## Small molecules in cecal contents of mice mono-colonized with Citrobacter portucalensis

Adult male Swiss Webster mice raised germ-free were given a single gut bacterium, Citrobacter portucalensis, by oral gavage. Their cecal contents were collected nine days later. Extracts were analysed by hydrophilic-interaction chromatography with positive-mode mass spectrometry, and compounds were assigned by matching retention time and mass to a library of authentic standards. Citrobacter is a facultatively anaerobic member of the Enterobacteriaceae.

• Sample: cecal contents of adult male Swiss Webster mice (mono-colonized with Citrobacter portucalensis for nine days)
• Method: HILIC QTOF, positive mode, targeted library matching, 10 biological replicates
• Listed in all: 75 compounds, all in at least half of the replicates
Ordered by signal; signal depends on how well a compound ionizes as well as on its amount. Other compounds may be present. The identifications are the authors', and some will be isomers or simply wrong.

• Choline
• Creatinine
• Arginine
• Phenylalanine
• Leucine or Norleucine
• Allo-isoleucine or Isoleucine
• Lysine
• Creatine
• Proline
• N6,N6,N6-Trimethyllysine
• Histidine
• Betaine
• Alanine
• Glycerophosphocholine
• 1-Methylnicotinamide
• Carnitine
• N-Acetylputrescine
• Cadaverine
• Tryptophan
• Methionine
• Hypoxanthine
• Glycine
• 4-Guanidinobutanoic acid
• Taurocholic acid
• Histamine
• Putrescine
• Glutamine
• Glutamic acid
• Threonine
• Serine
• N-Acetyllysine
• 1-Methylguanidine
• Acetylcholine
• Citrulline
• Aspartic acid
• Linolenic acid
• Acetylcarnitine
• Trigonelline
• Agmatine
• Deoxycarnitine
• Thiamine
• Cytosine
• Asparagine
• Homocitrulline
• Adipic acid
• Ornithine
• 5-Methoxyindole-3-acetic acid
• Nicotinamide
• 5,6-Dihydrothymine
• Adenine
• 1,3-Diaminopropane
• Inosine
• Spermine
• Allothreonine or Homoserine
• 2-Aminoadipic acid
• Tauroursodeoxycholic acid
• N-Methyl-aspartic acid
• Arabitol
• 5-Valerolactone
• Riboflavin
• Glucosamine
• Tyrosine
• Carnosine
• 5-Methylcytosine
• Deoxycytidine
• Adenosine
• Guanosine
• Ophthalmic acid
• 5-Hydroxylysine
• 3,5-Dimethoxyphenol
• Cortisol
• 2-Methoxycinnamaldehyde
• Catechol
• Cytidine
• Hypotaurine

Choline leads the list by a wide margin, followed by creatinine and free amino acids such as arginine, phenylalanine, leucine and lysine. The bacterial polyamines cadaverine and putrescine are also detected. Signal strength depends on how readily each compound ionizes, so ranks across different compounds are only approximate.